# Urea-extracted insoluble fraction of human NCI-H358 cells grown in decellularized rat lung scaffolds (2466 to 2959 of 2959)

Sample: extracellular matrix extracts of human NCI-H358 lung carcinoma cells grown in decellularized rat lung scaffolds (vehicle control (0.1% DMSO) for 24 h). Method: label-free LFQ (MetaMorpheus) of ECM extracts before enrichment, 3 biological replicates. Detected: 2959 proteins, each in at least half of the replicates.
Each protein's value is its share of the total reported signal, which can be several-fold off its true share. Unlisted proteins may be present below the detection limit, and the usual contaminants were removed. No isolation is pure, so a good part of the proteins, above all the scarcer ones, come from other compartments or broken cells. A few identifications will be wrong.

gene name	matched species	abundance (ppm)	annotated in
ADD1	Homo sapiens	37	cytoplasm and cytoskeleton
RPA3	Homo sapiens	37	nucleus
Rplp1	Rattus norvegicus	37	
SLC39A11	Homo sapiens	37	cell membrane and nucleus
Vdac3	Rattus norvegicus	37	mitochondrion and membrane
LSM3	Homo sapiens	36	nucleus
MPRIP	Homo sapiens	36	cytoplasm and cytoskeleton
TMPPE	Homo sapiens	36	membrane
CUX2	Homo sapiens	36	nucleus
Trip12	Rattus norvegicus	36	nucleus and nucleoplasm
DHRS7B	Homo sapiens	36	endoplasmic reticulum
SLMAP	Homo sapiens	36	cell membrane and sarcolemma
Sh3bp1	Rattus norvegicus	36	cell projection and cell junction
GGA3	Homo sapiens	36	Golgi and endosome membrane
CNGB1	Homo sapiens	35	cell membrane and cell projection
TMEM70	Homo sapiens	35	mitochondrion
EPX	Homo sapiens	35	cytoplasmic granule
Krt7	Rattus norvegicus	35	
PMPCB	Homo sapiens	35	mitochondrion
THBS4	Homo sapiens	35	endoplasmic reticulum and sarcoplasmic reticulum
COL4A5	Homo sapiens	35	secreted and extracellular space
CRIP1	Homo sapiens	35	
ARPC1A	Homo sapiens	35	cytoplasm and cytoskeleton
CNOT7	Homo sapiens	35	nucleus and cytoplasm
CLDN3	Homo sapiens	35	cell junction and tight junction
ARHGEF5	Homo sapiens	35	cytoplasm and nucleus
PDLIM1	Homo sapiens	35	cytoplasm and cytoskeleton
RRAS2	Homo sapiens	34	cell membrane and Golgi
GADD45GIP1	Homo sapiens	34	mitochondrion and nucleus
COPS7B	Homo sapiens	34	cytoplasm and nucleus
STRIP2	Homo sapiens	34	cytoplasm
MGME1	Homo sapiens	34	mitochondrion
ABCB1	Homo sapiens	34	cell membrane and apical cell membrane
RAB21	Homo sapiens	34	endoplasmic reticulum and Golgi
RPL32	Homo sapiens	34	cytoplasm
MYH6	Homo sapiens	34	cytoplasm and myofibril
CIB1	Homo sapiens	34	membrane and cell membrane
Rbm4b	Rattus norvegicus	34	nucleus and nucleolus
YIPF6	Homo sapiens	34	Golgi
CBS	Homo sapiens	34	cytoplasm and nucleus
PSMB4	Homo sapiens	34	cytoplasm and nucleus
NID2	Homo sapiens	34	secreted and extracellular space
PAXX	Homo sapiens	34	nucleus and chromosome
Arhgap17	Rattus norvegicus	34	membrane and cytoplasm
SF3B4	Homo sapiens	34	nucleus
NOL10	Homo sapiens	34	nucleus and nucleolus
NRAS	Homo sapiens	34	cell membrane and Golgi
MRPS14	Homo sapiens	34	mitochondrion
SURF1	Homo sapiens	34	mitochondrion
AGO3	Homo sapiens	33	cytoplasm and p-body
F10	Rattus norvegicus	33	secreted
DDT	Homo sapiens	33	cytoplasm
Golga7	Rattus norvegicus	33	Golgi
Taok1	Rattus norvegicus	33	cytoplasm
PPOX	Homo sapiens	33	mitochondrion
Jagn1	Rattus norvegicus	33	endoplasmic reticulum
EWSR1	Homo sapiens	33	nucleus and cytoplasm
TMEM205	Homo sapiens	33	membrane
MRPL50	Homo sapiens	33	mitochondrion
Myh9	Rattus norvegicus	33	cytoplasm and cytoskeleton
MPDU1	Homo sapiens	33	membrane
GNA11	Homo sapiens	33	cell membrane and cytoplasm
GRHPR	Homo sapiens	33	
RSF1	Homo sapiens	33	nucleus
TMED3	Homo sapiens	33	endoplasmic reticulum and Golgi
LARP4B	Homo sapiens	32	cytoplasm and cytosol
ALDH6A1	Homo sapiens	32	mitochondrion
UBE4A	Homo sapiens	32	cytoplasm
NXF2	Homo sapiens	32	nucleus and nucleoplasm
MPP1	Homo sapiens	32	cell membrane and cell projection
OAT	Homo sapiens	32	mitochondrion
B4GALT1	Homo sapiens	32	Golgi and cell membrane
CEBPZ	Homo sapiens	32	nucleus
Top1mt	Rattus norvegicus	32	mitochondrion
FIP1L1	Homo sapiens	32	nucleus
DST	Homo sapiens	32	cytoplasm and cytoskeleton
BAZ1B	Homo sapiens	32	nucleus
UTP3	Homo sapiens	32	nucleus and nucleolus
CWC22	Homo sapiens	32	nucleus
FKBP5	Homo sapiens	32	cytoplasm and nucleus
FSIP2	Homo sapiens	32	
PHLDA2	Homo sapiens	32	cytoplasm and membrane
CCAR1	Homo sapiens	31	cytoplasm and perinuclear region
MAGOHB	Homo sapiens	31	nucleus
FXR2	Homo sapiens	31	cytoplasm and cytoplasmic ribonucleoprotein granule
Strap	Rattus norvegicus	31	cytoplasm and nucleus
MRPL48	Homo sapiens	31	mitochondrion
LRRFIP1	Homo sapiens	31	nucleus and cytoplasm
SNX17	Homo sapiens	31	cytoplasm and early endosome
VLDLR	Homo sapiens	31	cell membrane and membrane
MRPS17	Homo sapiens	31	mitochondrion
RALA	Homo sapiens	31	cell membrane and cleavage furrow
REPS1	Homo sapiens	31	membrane and clathrin-coated pit
SAMHD1	Homo sapiens	31	nucleus and chromosome
TRIM47	Homo sapiens	31	cytoplasm and nucleus
EDF1	Homo sapiens	31	cytoplasm and nucleus
MAP3K15	Homo sapiens	31	
TIMM17B	Homo sapiens	31	mitochondrion
KDM2A	Homo sapiens	31	nucleus and nucleoplasm
EPHB2	Homo sapiens	31	cell membrane and cell projection
PATL1	Homo sapiens	31	cytoplasm and p-body
PDXK	Homo sapiens	31	cytoplasm and cytosol
NUDT1	Homo sapiens	31	cytoplasm and cytosol
COMMD1	Homo sapiens	31	nucleus and cytoplasm
ASAH1	Homo sapiens	31	lysosome and secreted
BRD4	Homo sapiens	30	nucleus and chromosome
MEAK7	Homo sapiens	30	membrane and cytoplasm
MAP3K20	Homo sapiens	30	cytoplasm and nucleus
HSPA6	Homo sapiens	30	
Atp1a2	Rattus norvegicus	30	membrane and cell membrane
MATN1	Homo sapiens	30	secreted and extracellular space
CUL1	Homo sapiens	30	
ERAP1	Homo sapiens	30	endoplasmic reticulum
WNK2	Homo sapiens	30	cytoplasm and cell membrane
TIMM23	Homo sapiens	30	mitochondrion
UTP6	Homo sapiens	30	nucleus and nucleolus
PLPP2	Homo sapiens	30	membrane and cell membrane
RABL3	Homo sapiens	30	
SMC3	Homo sapiens	30	nucleus and chromosome
SRSF11	Homo sapiens	30	nucleus
SLC12A7	Homo sapiens	30	cell membrane
SPANXD	Homo sapiens	30	cytoplasm and nucleus
MTFR1L	Homo sapiens	30	mitochondrion
IQCE	Homo sapiens	30	cell projection and cilium membrane
FLAD1	Homo sapiens	29	mitochondrion and cytoplasm
PLIN4	Homo sapiens	29	cell membrane and cytoplasm
FAM91A1	Homo sapiens	29	Golgi and cytoplasmic vesicle
PNP	Homo sapiens	29	cytoplasm
CISD1	Homo sapiens	29	mitochondrion
HEXA	Homo sapiens	29	lysosome
COG1	Homo sapiens	29	Golgi
BICD2	Homo sapiens	29	Golgi and cytoplasm
GFAP	Homo sapiens	29	cytoplasm
CAP2	Homo sapiens	29	cell membrane
IL1RAP	Homo sapiens	29	cell membrane and secreted
RAB34	Homo sapiens	29	cytoplasm and Golgi
PPIL1	Homo sapiens	29	nucleus
VAV2	Homo sapiens	29	
TMEM68	Homo sapiens	29	endoplasmic reticulum
ISY1	Homo sapiens	29	nucleus
NEDD4	Homo sapiens	29	cytoplasm and nucleus
Cpn1	Rattus norvegicus	28	secreted and extracellular space
Qars1	Rattus norvegicus	28	cytoplasm and cytosol
Acox1	Rattus norvegicus	28	peroxisome
LIMA1	Homo sapiens	28	cytoplasm and cell junction
Mbnl1	Rattus norvegicus	28	nucleus and cytoplasm
CD274	Homo sapiens	28	cell membrane and early endosome membrane
NDUFB1	Homo sapiens	28	mitochondrion
TRAPPC12	Homo sapiens	28	endoplasmic reticulum and nucleus
NHERF2	Homo sapiens	28	endomembrane system and nucleus
DRG2	Homo sapiens	28	nucleus and cytoplasm
Psmb1	Rattus norvegicus	28	cytoplasm and nucleus
Pds5a	Rattus norvegicus	28	nucleus
UBXN6	Homo sapiens	28	cytoplasm and cytosol
ARL1	Homo sapiens	28	Golgi and membrane
LRRC1	Homo sapiens	28	cytoplasm and membrane
MRPL24	Homo sapiens	27	mitochondrion
PRG4	Homo sapiens	27	secreted
COA1	Homo sapiens	27	mitochondrion
TBC1D15	Homo sapiens	27	cytoplasm
MRE11	Homo sapiens	27	nucleus and chromosome
STEAP3	Homo sapiens	27	endosome membrane
RDX	Homo sapiens	27	cell membrane and cytoplasm
SLC25A46	Homo sapiens	27	mitochondrion
Psmb3	Rattus norvegicus	27	cytoplasm and nucleus
Mcts1	Rattus norvegicus	27	cytoplasm
VPS13C	Homo sapiens	27	mitochondrion and lipid droplet
ZNF280C	Homo sapiens	27	nucleus
Crabp2	Rattus norvegicus	27	cytoplasm and endoplasmic reticulum
DNPEP	Homo sapiens	27	cytoplasm
TBCD	Homo sapiens	27	cell junction and tight junction
TUBGCP3	Homo sapiens	27	cytoplasm and cytoskeleton
Anxa4	Rattus norvegicus	27	zymogen granule membrane
FUCA1	Homo sapiens	27	lysosome
NPM3	Homo sapiens	27	nucleus and nucleolus
ACO1	Homo sapiens	27	cytoplasm and cytosol
LLGL2	Homo sapiens	27	cytoplasm
MPG	Homo sapiens	27	cytoplasm and mitochondrion
PPP6C	Homo sapiens	27	mitochondrion and cytoplasm
NOVA1	Homo sapiens	26	nucleus
NEMF	Homo sapiens	26	cytoplasm and cytosol
TPP1	Homo sapiens	26	lysosome and melanosome
APEH	Homo sapiens	26	cytoplasm
PPIH	Homo sapiens	26	nucleus and cytoplasm
EIF4B	Homo sapiens	26	
SRRM1	Homo sapiens	26	nucleus
EXOC3L4	Homo sapiens	26	
TIMM21	Homo sapiens	26	mitochondrion
ARIH2	Homo sapiens	26	nucleus and cytoplasm
NSFL1C	Homo sapiens	26	nucleus and Golgi
RBM19	Homo sapiens	26	nucleus and nucleolus
NSDHL	Homo sapiens	26	endoplasmic reticulum and lipid droplet
LSM1	Homo sapiens	26	cytoplasm and p-body
SDR39U1	Homo sapiens	26	
TOLLIP	Homo sapiens	25	cytoplasm and endosome
NCAPD2	Homo sapiens	25	nucleus and cytoplasm
DDX39A	Homo sapiens	25	nucleus and cytoplasm
Tmed3	Rattus norvegicus	25	endoplasmic reticulum and Golgi
UQCC3	Homo sapiens	25	mitochondrion
RABGAP1	Homo sapiens	25	cytoplasm and cytosol
GPAT3	Homo sapiens	25	endoplasmic reticulum
WFS1	Homo sapiens	25	endoplasmic reticulum and cytoplasmic vesicle
DYNLL1	Homo sapiens	25	cytoplasm and cytoskeleton
CROCC	Homo sapiens	25	cytoplasm and cytoskeleton
MAGED1	Homo sapiens	25	cytoplasm and cell membrane
DPYSL2	Homo sapiens	25	cytoplasm and cytosol
PRKACB	Homo sapiens	25	cytoplasm and cell membrane
PPP1R12A	Homo sapiens	25	cytoplasm and cytoskeleton
Nap1l1	Rattus norvegicus	25	nucleus and melanosome
ARPC1B	Homo sapiens	25	cytoplasm and cytoskeleton
CCDC168	Homo sapiens	25	membrane
CNNM3	Homo sapiens	24	cell membrane
LYAR	Homo sapiens	24	nucleus and nucleolus
DVL1	Homo sapiens	24	cell membrane and cytoplasm
MRPL2	Homo sapiens	24	mitochondrion
Abr	Rattus norvegicus	24	cell projection and dendritic spine
FAM98A	Homo sapiens	24	
COG5	Homo sapiens	24	cytoplasm and cytosol
Atxn10	Rattus norvegicus	24	cytoplasm and perinuclear region
CCNB1	Homo sapiens	24	cytoplasm and nucleus
RIOX1	Homo sapiens	24	nucleus and nucleolus
TTI1	Homo sapiens	24	cytoplasm
DLG1	Homo sapiens	24	cell membrane and basolateral cell membrane
GOPC	Homo sapiens	24	cytoplasm and Golgi
CUL4A	Homo sapiens	24	
HIGD2A	Homo sapiens	23	mitochondrion
RNMT	Homo sapiens	23	nucleus
POU2F1	Homo sapiens	23	nucleus
H3-7	Homo sapiens	23	nucleus and chromosome
Sar1b	Rattus norvegicus	23	endoplasmic reticulum and Golgi
TMTC3	Homo sapiens	23	membrane and endoplasmic reticulum
MYO1D	Homo sapiens	23	cytoplasm and perikaryon
GEMIN2	Homo sapiens	23	nucleus and gem
NUP37	Homo sapiens	23	chromosome and centromere
POF1B	Homo sapiens	23	cell junction and tight junction
TNS1	Homo sapiens	23	cell surface and cell junction
TUBGCP2	Homo sapiens	23	cytoplasm and cytoskeleton
HSP90AA2P	Homo sapiens	23	cytoplasm
GEMIN4	Homo sapiens	23	cytoplasm and nucleus
Gfm1	Rattus norvegicus	23	mitochondrion
DERL2	Homo sapiens	23	endoplasmic reticulum
Ppp2r1b	Rattus norvegicus	23	
GCLC	Homo sapiens	23	
HLTF	Homo sapiens	23	cytoplasm and nucleus
TMEM223	Homo sapiens	23	mitochondrion
HPRT1	Homo sapiens	23	cytoplasm
GNB3	Homo sapiens	23	
PRKACA	Homo sapiens	23	cytoplasm and cell membrane
UACA	Homo sapiens	22	nucleus and cytoplasm
Mgp	Rattus norvegicus	22	secreted
YARS2	Homo sapiens	22	mitochondrion
ILKAP	Homo sapiens	22	cytoplasm
NUCB1	Homo sapiens	22	Golgi and cytoplasm
TARS2	Homo sapiens	22	mitochondrion
MAP2	Homo sapiens	22	cytoplasm and cytoskeleton
SKIC8	Homo sapiens	22	nucleus and cytoplasm
Setd3	Rattus norvegicus	22	cytoplasm and nucleus
CDS1	Homo sapiens	22	endoplasmic reticulum
HDAC2	Homo sapiens	22	nucleus and cytoplasm
UTP14A	Homo sapiens	21	nucleus and nucleolus
Ptbp2	Rattus norvegicus	21	nucleus
VWA1	Homo sapiens	21	secreted and extracellular space
ACOX1	Homo sapiens	21	peroxisome
PCMT1	Homo sapiens	21	cytoplasm and cytosol
RHOG	Homo sapiens	21	cell membrane
SLC9A1	Homo sapiens	21	cell membrane and basolateral cell membrane
Gnb4	Rattus norvegicus	21	
LUC7L3	Homo sapiens	21	nucleus
DYNLRB2	Homo sapiens	21	cytoplasm and cytoskeleton
Gstm2	Rattus norvegicus	21	cytoplasm
CNOT1	Homo sapiens	21	cytoplasm and p-body
Atic	Rattus norvegicus	21	cytoplasm and cytosol
PSMB5	Homo sapiens	21	cytoplasm and nucleus
GPC6	Homo sapiens	21	cell membrane and secreted
Pfn1	Rattus norvegicus	21	cytoplasm and cytoskeleton
ZC3H11A	Homo sapiens	21	nucleus
U2af1l4	Rattus norvegicus	21	nucleus and cytoplasm
Irf2bpl	Rattus norvegicus	21	nucleus
IRGQ	Homo sapiens	21	lysosome and cytoplasmic vesicle
Abcg2	Rattus norvegicus	21	cell membrane and apical cell membrane
MAP7D1	Homo sapiens	21	cytoplasm and cytoskeleton
Paf1	Rattus norvegicus	21	nucleus
AP3D1	Homo sapiens	21	cytoplasm and Golgi
AKAP9	Homo sapiens	21	Golgi and cytoplasm
WARS2	Homo sapiens	21	mitochondrion
Vwa1	Rattus norvegicus	20	secreted and extracellular space
Gnl3	Rattus norvegicus	20	nucleus and nucleolus
ALDOC	Homo sapiens	20	
KCMF1	Homo sapiens	20	cytoplasm and late endosome
BAG5	Homo sapiens	20	
MT-ND4	Homo sapiens	20	mitochondrion
PPA2	Homo sapiens	20	mitochondrion
NKRF	Homo sapiens	20	nucleus and nucleolus
Ckm	Rattus norvegicus	19	cytoplasm
Slc25a3	Rattus norvegicus	19	mitochondrion
Tmem43	Rattus norvegicus	19	endoplasmic reticulum and nucleus
FBXO7	Homo sapiens	19	cytoplasm and nucleus
UBR5	Homo sapiens	19	nucleus and cytoplasm
ZNF622	Homo sapiens	19	cytoplasm and nucleus
WASHC1	Homo sapiens	19	early endosome membrane and recycling endosome membrane
HPDL	Homo sapiens	19	mitochondrion
Coro1b	Rattus norvegicus	19	cytoplasm and cytoskeleton
HDAC6	Homo sapiens	19	cytoplasm and cytoskeleton
GCC2	Homo sapiens	19	cytoplasm and Golgi
APOBEC3F	Homo sapiens	19	cytoplasm and p-body
PPHLN1	Homo sapiens	19	nucleus and cytoplasm
RSPRY1	Homo sapiens	19	secreted
DENR	Homo sapiens	19	cytoplasm
Micall1	Rattus norvegicus	18	recycling endosome membrane and late endosome membrane
H2BC15	Homo sapiens	18	nucleus and chromosome
Aco1	Rattus norvegicus	18	cytoplasm and cytosol
FDXR	Homo sapiens	18	mitochondrion
C1orf43	Homo sapiens	18	membrane and Golgi
EPN2	Homo sapiens	18	cytoplasm and cytoplasmic vesicle
Ptprf	Rattus norvegicus	18	membrane
ILVBL	Homo sapiens	18	endoplasmic reticulum
SREK1	Homo sapiens	18	nucleus
MYO9B	Homo sapiens	18	cytoplasm and cell cortex
Srpx2	Rattus norvegicus	18	secreted and cytoplasm
GFM1	Homo sapiens	18	mitochondrion
SORT1	Homo sapiens	18	Golgi and endosome membrane
TMBIM6	Homo sapiens	18	endoplasmic reticulum
Stk24	Rattus norvegicus	18	cytoplasm and nucleus
LRIF1	Homo sapiens	18	chromosome and nucleus
PARP4	Homo sapiens	18	cytoplasm and nucleus
RAD50	Homo sapiens	18	nucleus and chromosome
PLCB3	Homo sapiens	18	cytoplasm and membrane
ATP2C1	Homo sapiens	18	Golgi
HELZ2	Homo sapiens	18	cytoplasm
RNPEP	Homo sapiens	18	secreted
SLC44A1	Homo sapiens	17	cell membrane and mitochondrion
ACAP2	Homo sapiens	17	cell membrane and endosome membrane
Atp4a	Rattus norvegicus	17	apical cell membrane
RABGGTA	Homo sapiens	17	
MRPS31	Homo sapiens	17	mitochondrion
COL15A1	Homo sapiens	17	secreted and extracellular space
Arfgef1	Rattus norvegicus	17	cytoplasm and perinuclear region
Nkx2-1	Rattus norvegicus	17	nucleus
C8orf33	Homo sapiens	17	
BMP1	Homo sapiens	17	Golgi and secreted
SPANXB1	Homo sapiens	17	cytoplasm and nucleus
Prdx2	Rattus norvegicus	17	cytoplasm
Bst2	Rattus norvegicus	17	Golgi and cell membrane
Bles03	Rattus norvegicus	17	
ALDH3B1	Homo sapiens	17	cell membrane
INPP4B	Homo sapiens	17	
PLXNB2	Homo sapiens	17	cell membrane
ITFG1	Homo sapiens	17	secreted and membrane
Msh2	Rattus norvegicus	17	nucleus and chromosome
COX7A2	Homo sapiens	16	mitochondrion
S100A14	Homo sapiens	16	cytoplasm
LSM8	Homo sapiens	16	nucleus
FOXRED1	Homo sapiens	16	mitochondrion
Dynll2	Rattus norvegicus	16	cytoplasm and cytoskeleton
Oat	Rattus norvegicus	16	mitochondrion
PNO1	Homo sapiens	16	nucleus and nucleolus
NFRKB	Homo sapiens	16	nucleus
Erbb2	Rattus norvegicus	16	cell membrane and cell projection
Prdx3	Rattus norvegicus	16	mitochondrion and cytoplasm
Wdr1	Rattus norvegicus	16	cytoplasm and cytoskeleton
DDX50	Homo sapiens	16	nucleus and nucleolus
SAMD9	Homo sapiens	16	cytoplasm
MANBA	Homo sapiens	16	lysosome
GINS4	Homo sapiens	16	nucleus and chromosome
Atp1a1	Rattus norvegicus	16	cell membrane and basolateral cell membrane
CCNYL1	Homo sapiens	15	cell membrane
WASF2	Homo sapiens	15	cytoplasm and cytoskeleton
DNASE1L1	Homo sapiens	15	endoplasmic reticulum
Ssr3	Rattus norvegicus	15	endoplasmic reticulum
OGDH	Homo sapiens	15	mitochondrion and nucleus
MRPS27	Homo sapiens	15	cytoplasm and mitochondrion
ACAT1	Homo sapiens	15	mitochondrion
GNS	Homo sapiens	15	lysosome
KHDRBS3	Homo sapiens	15	nucleus
TBCA	Homo sapiens	15	cytoplasm and cytoskeleton
Tm9sf4	Rattus norvegicus	15	membrane and Golgi
HK2	Homo sapiens	14	mitochondrion and cytoplasm
CELSR3	Homo sapiens	14	cell membrane
Ppargc1a	Rattus norvegicus	14	nucleus and pml body
CORO1B	Homo sapiens	14	cytoplasm and cytoskeleton
Acat1	Rattus norvegicus	14	mitochondrion
RAD23B	Homo sapiens	14	nucleus and cytoplasm
MRPL27	Homo sapiens	14	mitochondrion
PDLIM5	Homo sapiens	14	postsynaptic density and presynapse
OGA	Homo sapiens	14	nucleus and cytoplasm
Nes	Rattus norvegicus	14	
UBE2L3	Homo sapiens	14	nucleus and cytoplasm
RCL1	Homo sapiens	14	nucleus and nucleolus
PPP1CC	Homo sapiens	13	cytoplasm and nucleus
TNXB	Homo sapiens	13	secreted and extracellular space
SENP3	Homo sapiens	13	nucleus and nucleolus
TIMM13	Homo sapiens	13	mitochondrion
TRIM59	Homo sapiens	13	endoplasmic reticulum
CYSRT1	Homo sapiens	13	cornified envelope
COL9A1	Homo sapiens	13	secreted and extracellular space
Nqo1	Rattus norvegicus	13	cytoplasm and cytosol
MUL1	Homo sapiens	13	mitochondrion and peroxisome
WTAP	Homo sapiens	13	nucleus and nucleoplasm
BCAR1	Homo sapiens	13	cell junction and focal adhesion
ECSIT	Homo sapiens	13	cytoplasm and nucleus
MRPL47	Homo sapiens	13	mitochondrion
Golph3	Rattus norvegicus	13	Golgi and mitochondrion
CST3	Homo sapiens	13	secreted
Slc12a4	Rattus norvegicus	13	cell membrane
Lmnb1	Rattus norvegicus	12	nucleus
Apmap	Rattus norvegicus	12	membrane
FAM20B	Homo sapiens	12	Golgi
STING1	Homo sapiens	12	endoplasmic reticulum and cytoplasm
ABCC1	Homo sapiens	12	cell membrane and basolateral cell membrane
SGSH	Homo sapiens	12	lysosome
EMG1	Homo sapiens	12	nucleus and nucleolus
TWF2	Homo sapiens	12	cytoplasm and cytoskeleton
XPR1	Homo sapiens	12	cell membrane
CASK	Homo sapiens	12	nucleus and cytoplasm
KTI12	Homo sapiens	12	
NECTIN2	Homo sapiens	12	cell membrane
MT-ND5	Homo sapiens	12	mitochondrion
MPHOSPH8	Homo sapiens	12	nucleus and chromosome
Capza2	Rattus norvegicus	11	
HIBADH	Homo sapiens	11	mitochondrion
Smc3	Rattus norvegicus	11	nucleus and chromosome
SEC24B	Homo sapiens	11	cytoplasmic vesicle and copii-coated vesicle membrane
IVNS1ABP	Homo sapiens	11	cytoplasm and cytoskeleton
Srprb	Rattus norvegicus	11	endoplasmic reticulum
RHEB	Homo sapiens	11	endomembrane system and lysosome
HMGN1	Homo sapiens	11	nucleus and cytoplasm
NRP1	Homo sapiens	11	secreted and mitochondrion
SLC33A1	Homo sapiens	11	endoplasmic reticulum
PARL	Homo sapiens	11	mitochondrion and nucleus
CPNE8	Homo sapiens	10	
Pum3	Rattus norvegicus	10	nucleus and nucleolus
TNS3	Homo sapiens	10	cell junction and focal adhesion
Actn1	Rattus norvegicus	10	cytoplasm and cytoskeleton
MARCKS	Homo sapiens	9.8	cell membrane and cytoplasm
NSUN5	Homo sapiens	9.8	nucleus and nucleolus
NLE1	Homo sapiens	9.7	nucleus and nucleolus
C4	Rattus norvegicus	9.7	secreted and cell surface
Vps25	Rattus norvegicus	9.6	cytoplasm and endosome membrane
RAB32	Homo sapiens	9.6	mitochondrion and cytoplasmic vesicle
Vapa	Rattus norvegicus	9.6	endoplasmic reticulum and cell membrane
EXOC3	Homo sapiens	9.5	cytoplasm and perinuclear region
RPS28	Homo sapiens	9.5	cytoplasm and cytosol
RPL3L	Homo sapiens	9.5	
DPP3	Homo sapiens	9.3	cytoplasm and cytosol
COQ6	Homo sapiens	9.3	mitochondrion and Golgi
Hspa1a	Rattus norvegicus	9.1	cytoplasm and nucleus
DCC	Homo sapiens	9.1	membrane
GCC1	Homo sapiens	9.1	cytoplasm and Golgi
NPC1	Homo sapiens	9	late endosome membrane and lysosome
CAPN5	Homo sapiens	9	
LPGAT1	Homo sapiens	9	endoplasmic reticulum
BAZ1A	Homo sapiens	8.9	nucleus
KIAA1217	Homo sapiens	8.8	cytoplasm and cytoskeleton
MRPS18A	Homo sapiens	8.7	mitochondrion
CEACAM1	Homo sapiens	8.7	cell membrane and lateral cell membrane
NOMO3	Homo sapiens	8.6	endoplasmic reticulum
AKR1B1	Homo sapiens	8.4	cytoplasm
LAMB2	Homo sapiens	8.4	secreted and extracellular space
Xpnpep1	Rattus norvegicus	8.4	cytoplasm
Rpl27a	Rattus norvegicus	8.3	cytoplasm
RELCH	Homo sapiens	8.3	recycling endosome and Golgi
Pdhb	Rattus norvegicus	8.2	mitochondrion
ELOA	Homo sapiens	8.2	nucleus
SRSF4	Homo sapiens	8	nucleus
Pi4ka	Rattus norvegicus	7.9	cytoplasm and cell membrane
Rpl9	Rattus norvegicus	7.8	cytoplasm
NOP16	Homo sapiens	7.7	nucleus and nucleolus
Vat1	Rattus norvegicus	7.7	cytoplasm and mitochondrion
Pygb	Rattus norvegicus	7.6	
SLC4A7	Homo sapiens	7	basolateral cell membrane and apical cell membrane
TM7SF2	Homo sapiens	7	microsome membrane and endoplasmic reticulum
Arhgdia	Rattus norvegicus	7	cytoplasm
STX18	Homo sapiens	6.7	endoplasmic reticulum and Golgi
Rpl13	Rattus norvegicus	6.6	cytoplasm
S100A9	Homo sapiens	6.5	secreted and cytoplasm
Srd5a3	Rattus norvegicus	6.4	endoplasmic reticulum
TMEM14C	Homo sapiens	6.4	mitochondrion
Yrdc	Rattus norvegicus	6.3	cytoplasm and mitochondrion
H3C1	Homo sapiens	6.3	nucleus and chromosome
Pdia6	Rattus norvegicus	6.3	endoplasmic reticulum and cell membrane
MYO5C	Homo sapiens	5.9	
Tagln3	Rattus norvegicus	5.3	
SELENOO	Homo sapiens	5.2	mitochondrion
EFNA1	Homo sapiens	4.9	cell membrane and secreted
POLR3B	Homo sapiens	4.8	nucleus and cytoplasm
RNF40	Homo sapiens	4.6	nucleus
Ddost	Rattus norvegicus	4.4	endoplasmic reticulum
REXO2	Homo sapiens	4	mitochondrion and cytoplasm
Selenbp1	Rattus norvegicus	3.9	nucleus and cytoplasm
Hyou1	Rattus norvegicus	3.4	endoplasmic reticulum
NOC3L	Homo sapiens	2.9	nucleus and nucleolus
COX7C	Homo sapiens	0.57	mitochondrion
LZTS3	Homo sapiens	0.57	synapse and postsynaptic density
PDE4DIP	Homo sapiens	0.28	Golgi and cytoplasm